## vamp3 Vesicle-associated membrane protein 3 in Danio rerio

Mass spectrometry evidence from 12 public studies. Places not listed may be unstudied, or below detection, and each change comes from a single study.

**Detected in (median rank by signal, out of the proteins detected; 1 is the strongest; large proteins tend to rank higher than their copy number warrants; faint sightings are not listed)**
- larval trunk — rank 830 of 5700 (1 study)
- eye — rank 280 of 560 (1 study)
- endothelial cells — rank 530 of 2000 (1 study)
- larva — rank 750 of 3700 (2 studies, 630 to 860)
- testis — rank 530 of 1100 (1 study)
- sperm — rank 1300 of 4700 (1 study)
- heart — rank 760 of 1200 (1 study)
- embryo — rank 1200 of 2700 (2 studies, 1000 to 1300)
- liver — rank 2100 of 5200 (1 study)
- PAC2 cells — rank 3300 of 6400 (1 study)